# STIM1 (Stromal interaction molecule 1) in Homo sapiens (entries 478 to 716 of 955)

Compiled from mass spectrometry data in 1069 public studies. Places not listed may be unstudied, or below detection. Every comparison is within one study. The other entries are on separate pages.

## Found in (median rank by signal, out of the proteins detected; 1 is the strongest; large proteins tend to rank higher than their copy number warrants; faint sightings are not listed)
  HK-2 cells (Homo sapiens with Severe acute respiratory syndrome coronavirus 2); no. 2300 of 4300 (1 study)
  KM12 cells; no. 2600 of 5500 (2 studies, 2400 to 2900)
  transplanted colon organoids; no. 2400 of 4700 (1 study)
  brain endothelial cells; no. 3300 of 8500 (1 study)
  RPE1 cells; no. 2500 of 5100 (2 studies, 2200 to 2900)
  coronary artery smooth muscle cells; no. 2100 of 3600 (2 studies, 2100 to 2200)
  U251 cells; no. 2600 of 5400 (3 studies, 1900 to 5200)
  dental pulp stem cells; no. 2400 of 4400 (1 study)
  hESC-derived organoids; no. 3000 of 7200 (1 study)
  iPSC-derived cardiomyocytes; no. 3400 of 8800 (2 studies, 1900 to 4900)
  kidney tubulointerstitium; no. 3000 of 6800 (1 study)
  HCT-15 cells; no. 2800 of 5900 (2 studies, 2500 to 3100)
  jejunal mucosa; no. 2900 of 6400 (1 study)
  SiHa cells (Homo sapiens with Human papillomavirus type 16); no. 2300 of 3900 (1 study)
  AC16 cells; no. 2900 of 6500 (2 studies, 2200 to 3700)
  OVCAR-8 cells; no. 2900 of 6300 (2 studies, 2800 to 3000)
  A549-ACE2 cells; no. 2800 of 5700 (3 studies, 2200 to 3200)
  cerebellum; no. 2200 of 3700 (5 studies, 1900 to 2400)
  CuFi-5 cells; no. 2200 of 3700 (1 study)
  PeTa cells; no. 2200 of 3700 (1 study)
  QBI-293 cells; no. 3100 of 7000 (1 study)
  HCT116 cells; no. 3000 of 6700 (18 studies, middle half 2500 to 3800)
  AML cells; no. 2800 of 5800 (4 studies, 1500 to 4300)
  lung adenocarcinoma cells; no. 3100 of 7100 (2 studies)
  BT-474 cells; no. 3300 of 7700 (2 studies, 3100 to 3400)
  NB1 cells; no. 3400 of 8300 (2 studies, 2700 to 4100)
  OE19 cells; no. 2100 of 3200 (1 study)
  SCC-25 cells; no. 2100 of 3300 (1 study)
  LGG275 astrocytoma cells; no. 2700 of 5300 (1 study)
  HFF-1 cells (Homo sapiens with Monkeypox virus); no. 2100 of 3000 (1 study)
  cultured breast cell line; no. 3100 of 6900 (1 study)
  MCF-7 cells; no. 3300 of 7800 (11 studies, middle half 2900 to 3800)
  H1975 cells; no. 2100 of 3000 (1 study)
  HSC-6 cells; no. 2200 of 3200 (1 study)
  skin; no. 2300 of 3700 (7 studies, 1100 to 2600)
  bone marrow mesenchymal stem cells; no. 2800 of 5500 (2 studies, 2600 to 3100)
  paraganglioma; no. 2200 of 3500 (1 study)
  giant cell tumor of bone cells; no. 3200 of 7000 (1 study)
  MDA-MB-415 cells; no. 2400 of 4000 (1 study)
  Panc 10.05 cells; no. 2800 of 5500 (1 study)
  AC16 cells (Homo sapiens with Severe acute respiratory syndrome coronavirus 2); no. 2500 of 4400 (1 study)
  premotor cortex; no. 2300 of 3700 (1 study)
  sperm; no. 3200 of 6800 (2 studies, 2600 to 3800)
  SK-N-SH cells (Homo sapiens with Severe acute respiratory syndrome coronavirus 2); no. 2600 of 4600 (1 study)
  TIG-3 cells; no. 3200 of 6700 (1 study)
  lentoid bodies; no. 3600 of 8700 (1 study)
  UPMD2 cells; no. 2200 of 3200 (1 study)
  umbilical vein endothelial cells; no. 3000 of 5900 (3 studies, 1700 to 3100)
  HEK293 Flp-In cells; no. 3600 of 8400 (1 study)
  ACHN cells; no. 2300 of 3400 (1 study)
  iPSC-derived neurons; no. 3500 of 8100 (3 studies, 3400 to 4600)
  SNU-C5 cells; no. 3500 of 8000 (1 study)
  A431 cells; no. 3500 of 8000 (2 studies, 1800 to 5200)
  kidney; no. 2600 of 4200 (4 studies, 960 to 2900)
  pancreatic stellate cells; no. 2600 of 4200 (1 study)
  epidermis of skin equivalent; no. 2400 of 3700 (1 study)
  SK-MEL-2 cells; no. 3200 of 6600 (1 study)
  SH-SY5Y cells; no. 3700 of 8400 (9 studies, middle half 2900 to 4500)
  iPSC-derived cardiac cells; no. 3300 of 6800 (1 study)
  temporal lobe; no. 2500 of 3800 (1 study)
  KYSE-270 cells; no. 3600 of 8300 (1 study)
  AsPC-1 cells; no. 2900 of 5300 (2 studies, 2700 to 3100)
  frontal cortex; no. 2600 of 4100 (3 studies, 2300 to 4300)
  BE(2)-C cells; no. 3500 of 7400 (1 study)
  hippocampal graft (Homo sapiens with Mus musculus); no. 3500 of 7600 (1 study)
  BJ-5ta cells; no. 3200 of 6400 (1 study)
  myotubes; no. 2400 of 3700 (2 studies, 1600 to 3300)
  143B cells; no. 2700 of 4500 (1 study)
  cortical organoids; no. 2800 of 4900 (3 studies, 2700 to 3700)
  melanoma; no. 3500 of 7400 (2 studies, 2500 to 4500)
  nasal epithelium ALI culture (Homo sapiens with Severe acute respiratory syndrome coronavirus 2); no. 2700 of 4300 (1 study)
  D283 Med cells; no. 4000 of 9600 (1 study)
  nasal epithelium ALI culture; no. 2700 of 4300 (1 study)
  parietal cortex; no. 2500 of 3700 (1 study)
  T47D cells; no. 3200 of 5900 (3 studies, 2900 to 3200)
  pancreatic duct-like organoids; no. 3000 of 5200 (2 studies, 2200 to 3800)
  OCI-Ly1 cells; no. 3700 of 7900 (1 study)
  WM239A cells; no. 3500 of 7200 (1 study)
  urothelial tumoroids; no. 2600 of 3800 (1 study)
  iPSC-derived neuronal cells; no. 3700 of 7600 (1 study)
  LX-2 cells; no. 3600 of 7300 (2 studies, 2700 to 4500)
  pluripotent stem cells; no. 3200 of 5600 (1 study)
  AGS cells; no. 3100 of 5300 (3 studies, 2900 to 3300)
  N/TERT keratinocytes; no. 2900 of 4700 (1 study)
  HAP1 cells; no. 3600 of 7100 (9 studies, middle half 3000 to 4300)
  SW1990 cells; no. 3600 of 7000 (1 study)
  VL-17A cells; no. 3300 of 6100 (1 study)
  A375 cells; no. 3400 of 6400 (8 studies, middle half 3000 to 3900)
  HBEC3-KT cells; no. 2900 of 4600 (1 study)
  DKFZ-BT40 cells; no. 3200 of 5600 (1 study)
  BT40 cells; no. 2900 of 4600 (1 study)
  MIA PaCa-2 cells; no. 3400 of 6100 (7 studies, 2400 to 4300)
  BT-549 cells; no. 3700 of 7200 (2 studies)
  SK-N-BE(2) cells (Homo sapiens with Human alphaherpesvirus 3); no. 3300 of 5600 (1 study)
  HFF cells infected with parasites (Toxoplasma gondii with Homo sapiens); no. 2800 of 4000 (1 study)
  aortic smooth muscle cells; no. 3200 of 5300 (1 study)
  H1299 cells; no. 3800 of 7500 (2 studies, 2700 to 5000)
  left atrium; no. 3200 of 5300 (1 study)
  tumor pericytes; no. 3300 of 5600 (1 study)
  high-grade glioma; no. 3000 of 4600 (1 study)
  DAOY cells; no. 3500 of 5900 (2 studies, 3400 to 3700)
  LPS141 cells; no. 3700 of 6600 (1 study)
  DKFZ-BT66 cells; no. 3500 of 5700 (1 study)
  MCF7 and T47D cells; no. 4000 of 7400 (1 study)
  MelJuSo cells; no. 3800 of 6700 (1 study)
  NALM-6 cells; no. 4200 of 8100 (1 study)
  cerebral organoids; no. 3900 of 7200 (4 studies, 3000 to 4900)
  HUVEC-CS cells; no. 3600 of 5900 (1 study)
  HPNE cells; no. 3300 of 4900 (1 study)
  left ventricle; no. 3500 of 5600 (4 studies, 2400 to 3700)
  Ewing sarcoma xenograft tumors (Homo sapiens with Mus musculus); no. 3600 of 5600 (1 study)
  COR-L24 cells; no. 4400 of 8500 (1 study)
  A673 cells; no. 3700 of 5900 (2 studies, 3100 to 4300)
  PNT1A cells; no. 3500 of 5300 (1 study)
  KCNR cells; no. 4500 of 8700 (1 study)
  LS174T cells; no. 3800 of 6000 (1 study)
  iPSC-derived dopaminergic neurons; no. 4600 of 8800 (1 study)
  CaOV3 cells; no. 3500 of 5000 (1 study)
  KM12C cells; no. 4100 of 6800 (1 study)
  embryonic stem cells; no. 4500 of 8100 (4 studies, 3900 to 4800)
  Merkel cell carcinoma xenograft tumor (Homo sapiens with Mus musculus); no. 5200 of 11000 (1 study)
  induced pluripotent stem cells; no. 4500 of 8000 (7 studies, 3600 to 6100)
  iPSC-derived neural cells; no. 4600 of 8300 (1 study)
  medulloblastoma tumor; no. 4700 of 8300 (1 study)
  medulloblastoma; no. 4600 of 7700 (2 studies, 4500 to 4700)
  K029A cells; no. 4400 of 6600 (1 study)
  colon cancer cells; no. 4200 of 6100 (1 study)
  HPAC cells; no. 4300 of 6100 (1 study)
  LP-1 cells; no. 5000 of 8100 (1 study)
  MAST109 cells; no. 5200 of 8700 (1 study)
  Flp-In 293 cells; no. 4900 of 7700 (1 study)
  IMR-90 cells; no. 4900 of 7500 (1 study)
  MD55A3 cells; no. 5000 of 7700 (1 study)
  foreskin fibroblasts; no. 4800 of 7200 (1 study)
  Mast97 cells; no. 5300 of 8700 (1 study)
  induced neurons; no. 5000 of 7600 (3 studies, 2600 to 5200)
  embryoid bodies; no. 6000 of 9500 (1 study)
  trophectoderm-like cells; no. 5800 of 8600 (1 study)

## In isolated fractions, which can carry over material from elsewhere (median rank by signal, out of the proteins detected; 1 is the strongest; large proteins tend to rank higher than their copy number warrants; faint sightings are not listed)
  HEK293T cells, REEP5-positive ER membrane vesicles; no. 71 of 3700 (1 study)
  retinal pigment epithelium, mitochondria-enriched fraction; no. 160 of 4100 (1 study)
  kidney organoids, cell surface; no. 58 of 350 (1 study)
  HEK293T cells, microsomes; no. 310 of 6400 (1 study)
  HEK293T cells, SEC61b-positive ER membrane vesicles; no. 190 of 1700 (1 study)
  Caco-2 cells, membranes; no. 330 of 2600 (1 study)
  blood plasma, extracellular vesicles; no. 360 of 2500 (3 studies, 150 to 410)
  platelets, secretome; no. 330 of 1900 (1 study)
  glioblastoma cells, mitochondria-associated membranes; no. 730 of 7500 (1 study)
  plasma cells, cell surface; no. 540 of 3500 (1 study)
  PC-3 cells, membranes; no. 660 of 4600 (1 study)
  PNT2 cells, membranes; no. 540 of 3000 (1 study)
  HEK293 cells, mitochondria; no. 830 of 6900 (3 studies, 810 to 1700)
  liver, microsomes; no. 630 of 3800 (1 study)
  adipocytes, mitochondria; no. 460 of 2000 (1 study)
  MM.1S cells, cell surface; no. 670 of 2900 (1 study)
  lung adenocarcinoma cell lines, membranes; no. 600 of 2200 (1 study)
  fibroblasts, organelles; no. 1100 of 6700 (1 study)
  AMO-1 cells, cell surface; no. 800 of 3400 (1 study)
  fibroblasts, organelles (Homo sapiens with Murine respirovirus); no. 1100 of 6700 (1 study)
  MDS-L cells, nucleus; no. 690 of 2400 (1 study)
  MDA-MB-231 cells, membranes; no. 950 of 4300 (1 study)
  K562 cells, mitochondria insoluble fraction; no. 760 of 2700 (1 study)
  SK-BR-3 cells, membranes; no. 730 of 2500 (1 study)
  K562 cells, mitochondria; no. 880 of 3100 (1 study)
  cerebral cortex, synaptoneurosomes; no. 1200 of 5400 (1 study)
  MDA-MB-231 cells, nucleus; no. 1200 of 4600 (1 study)
  fibroblasts, nucleus (Homo sapiens with Murine respirovirus); no. 1500 of 6600 (1 study)
  fibroblasts, nucleus; no. 1500 of 6600 (1 study)
  A549 cells, early endosomes (Homo sapiens with Influenza A virus); no. 1600 of 7400 (1 study)
  K562 cells, NP-40-soluble fraction; no. 1400 of 5400 (1 study)
  SK-N-BE(2)-C cells, plasma membrane; no. 1500 of 4900 (1 study)

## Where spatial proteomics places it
  endoplasmic reticulum; Flp-In 293 cells, MRC-5 cells, fibroblasts, HFFF2 cells, U2OS cells, liver, HEK293 cells, SGBS adipocytes, THP-1 cells, iNeurons, CFBE41o- cells, A549 cells

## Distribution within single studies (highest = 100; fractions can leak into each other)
  kidney cancer cell lines 100, upper aerodigestive tract cancer cell lines 78, urinary tract cancer cells 76, pancreas cancer cell lines 70, down to soft tissue cancer cell lines 33
  HCC1569 cells 100, HCC1954 cells 89, HCC1937 cells 72, HCC70 cells 69, down to MCF7 cells 37
  HCC1143 cells 100, BT-20 cells 98, SUM149PT cells 88, MDA-MB-157 cells 87, down to MCF7 cells 35
  MDA-MB-231 cells 100, HCC1937 cells 66, HCC1599 cells 65, MDA-MB-468 cells 61, down to BT-549 cells 44
  hepatocytes 100, Kupffer cells 48, hepatic stellate cells 34, liver sinusoidal endothelial cells 14
  HT-29 cells 100, RKO cells 82, induced pluripotent stem cells 44
  foreskin fibroblasts 100, embryoid bodies 45, embryonic stem cells 39
  foreskin fibroblasts 100, embryoid bodies 62, embryonic stem cells 42
  KG-1a cells 100, ML-2 cells 97, Mono-Mac-6 cells 96, SET-2 cells 87, down to NB4 cells 30
  TALL-104 cells 100, COG-LL-394h cells 68, COG-LL-332h cells 66, HPB-ALL cells 65, down to NALM-6 cells 15
  SU.86.86 cells 100, TT cells 94, KYSE-270 cells 17, COR-L24 cells 12
  HUVEC 100, iPSC-derived endothelial cells 65, induced pluripotent stem cells 15
  Jurkat cells 100, CAL-33 cells 70, HEK293T cells 49, SK-N-AS cells 33
  HepG2 cells 100, SNU-387 cells 86, PLC/PRF/5 cells 77, HuH-1 cells 69, down to Huh7 cells 39
  K562 cells 100, Jurkat cells 77, SK-MEL-2 cells 57, NCI-H1975 cells 54, down to MCF7 cells 20
  PANC-1 cells 100, Panc 10.05 cells 54, AsPC-1 cells 53, SW1990 cells 38, down to HPAC cells 21
  GAMG cells 100, K562 cells 97, A549 cells 84, HEK293 cells 80, down to MCF7 cells 18
  HepG2 cells 100, SNU-387 cells 87, PLC/PRF/5 cells 77, HuH-1 cells 69, down to PH5CM-LTb1 cells 36
  fractions of HEK293T cells: REEP5-positive ER membrane vesicles 100, microsomes 16, whole 6
  fractions of HEK293T cells: SEC61b-positive ER membrane vesicles 100, microsomes 27, whole 13
  fractions of MDA-MB-231 cells: large extracellular vesicles 100, blebbisomes 58, motile vesicles 51, small extracellular vesicles 35

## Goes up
  human A549 lung adenocarcinoma cells; dexamethasone (1 µM, 48 h) vs untreated: 1.7-fold (n=4)
  human ASC/TERT1 adipose-derived mesenchymal stem cells carrying an empty vector; osteogenic induction for 14 days vs growth medium (day 0), mock control cells: 1.7-fold (n=3)
  human ASC/TERT1 adipose-derived mesenchymal stem cells carrying a control shRNA vector; osteogenic induction for 14 days vs growth medium (day 0), control shRNA cells: 2.1-fold (n=3)
  chromatin fraction of human BLaER1 cells; 24 h after induction vs uninduced, both DMSO vehicle: 4.9-fold (n=3)
  sorted CD14++CD16- classical blood monocytes of adults; ARDS vs healthy control: 2.6-fold (n=4)
  blood plasma fractions of elderly patients after depletion of abundant proteins; activated platelet-rich plasma vs platelet-poor plasma: 1.5-fold (n=32)
  human bone marrow-derived mesenchymal stromal cells expanded in culture; adipogenic differentiation (14 days) vs undifferentiated: 2.2-fold (n=5)
  human cerebral organoids derived from stem cells; day 25 vs day 0 of differentiation: 1.4-fold (n=4)
  cultured human cells (FamC set); Torin plus ATR inhibitor vs Torin alone: 1.4-fold (n=4)
  cultured human cells; STM METTL3 inhibitor vs DMSO: 1.3-fold (n=4)
  human Daoy medulloblastoma cells; LIN28B siRNA vs non-targeting control siRNA: 1.7-fold (n=3)
  human neocortex-derived neuroepithelial stem cell cultures; 30 days of differentiation vs undifferentiated stem cells: 2.2-fold (n=3)
  human neocortex-derived neuroepithelial stem cell cultures; 60 days of differentiation vs undifferentiated stem cells: 2.8-fold (n=3)
  human neocortex-derived neuroepithelial stem cell cultures; 90 days of differentiation vs undifferentiated stem cells: 2.5-fold (n=3)
  human neocortex-derived neuroepithelial stem cell cultures; 120 days of differentiation vs undifferentiated stem cells: 2.9-fold (n=2)
  embryoid bodies differentiated from human HS980 embryonic stem cells vs human HS980 embryonic stem cells; embryoid body differentiation vs undifferentiated stem cells: 1.4-fold (n=3)
  human HCT116 colorectal cancer cells; CSC-enriched spheroids in serum-free 3D culture vs adherent parental cells in serum-containing medium: 2-fold (n=3)
  human HEK293 cells; MRPS27 knockout vs wild type: 2-fold (n=4)
  human hTERT RPE-1 retinal pigment epithelial cells; ionizing radiation-induced senescence vs proliferating cells: 1.5-fold (n=4)
  human Huh7 hepatoma cells; MERS-CoV infection (24 h) vs mock: 1.3-fold (n=3)
  NP-40-insoluble fraction of human IMR90 lung fibroblasts; replicative senescent vs proliferative: 1.6-fold (n=4)
  NP-40-insoluble fraction of human IMR90 lung fibroblasts; replicative senescent vs proliferative, both ATP-supplemented: 1.6-fold (n=4)
  NP-40-soluble fraction of human IMR90 lung fibroblasts; replicative senescent vs proliferative: 1.7-fold (n=4)
  total lysate of human IMR90 lung fibroblasts; replicative senescent vs proliferative: 1.5-fold (n=4)
  proliferative early-passage human IMR90 lung fibroblasts; Inflachromene (5 days) vs untreated: 1.5-fold (n=3)
  proliferative early-passage human IMR90 lung fibroblasts; DMAG-17 (3 days) vs untreated: 1.6-fold (n=3)
  human IMR90 lung fibroblasts; replicative senescence vs proliferative: 1.5-fold (n=4)
  induced hepatocytes differentiated from human iPSCs in culture vs human induced pluripotent stem cells; induced hepatocytes vs iPSCs, both control: 4.4-fold (n=5)
  human iPSC-derived cells carrying doxycycline-inducible NGN2, cultured feeder-free; day 14 of neuronal induction vs undifferentiated iPSCs: 1.6-fold (n=3)
  human iPSC-derived cardiomyocytes; day 60 vs day 5 of maturation, cTnC D65A mutant: 3.7-fold (n=3)
  human iPSC-derived endothelial cells vs human induced pluripotent stem cells; iPSC-derived endothelial cells (day 21) vs undifferentiated iPSCs: 4.4-fold (n=3)
  human induced pluripotent stem cells differentiated into keratinocytes in culture; day 17 of differentiation vs day 0: 3.7-fold (n=5)
  human induced pluripotent stem cells differentiated into keratinocytes in culture; passage 0 vs day 17 of differentiation: 1.6-fold (n=5)
  human KOLF2.1J iPSCs differentiated into neurons in culture; day 7 of neuronal differentiation vs undifferentiated iPSCs: 2.3-fold (n=5)
  human KOLF2.1J iPSCs differentiated into neurons in culture; day 14 of neuronal differentiation vs undifferentiated iPSCs: 3.1-fold (n=5)
  human KOLF2.1J iPSCs differentiated into neurons in culture; day 21 of neuronal differentiation vs undifferentiated iPSCs: 3.1-fold (n=5)
  human KOLF2.1J iPSCs differentiated into neurons in culture; day 28 of neuronal differentiation vs undifferentiated iPSCs: 3.4-fold (n=5)
  human Ff-I01 iPSCs differentiated into hepatocyte-like cells in 2D culture; day 4 of differentiation vs day 0 iPSCs: 3-fold (n=2)
  human Ff-I01 iPSCs differentiated into hepatocyte-like cells in 2D culture; day 7 of differentiation vs day 0 iPSCs: 3.6-fold (n=3)
  human Ff-I01 iPSCs differentiated into hepatocyte-like cells in 2D culture; day 9 of differentiation vs day 0 iPSCs: 4.6-fold (n=3)
  human Ff-I01 iPSCs differentiated into hepatocyte-like cells in 2D culture; day 11 of differentiation vs day 0 iPSCs: 5.4-fold (n=3); this study has 3 more such comparisons
  lysosomes isolated by Lyso-IP from human K562 CRISPRi cells (total lysosomal extract); ATP6V1E1 knockdown vs non-targeting control: 1.4-fold (n=3)
  adjacent non-tumour kidney tissue from patients with chromophobe renal cell carcinoma; chromophobe renal cell carcinoma tumour vs adjacent healthy kidney tissue: 16-fold (n=10)
  immortalized human KM155C25 skeletal muscle satellite cells; differentiation day 2 (48 h) vs proliferating myoblasts (day -1): 1.4-fold (n=3)
  immortalized human KM155C25 skeletal muscle satellite cells; differentiation day 3 (72 h) vs proliferating myoblasts (day -1): 1.8-fold (n=3)
  immortalized human KM155C25 skeletal muscle satellite cells; differentiation day 4 (96 h) vs proliferating myoblasts (day -1): 2.2-fold (n=3)
  fresh-frozen tumour tissue from patients with liver or bile duct cancers; hepatocellular carcinoma vs intrahepatic cholangiocarcinoma on normal liver: 1.7-fold (n=6)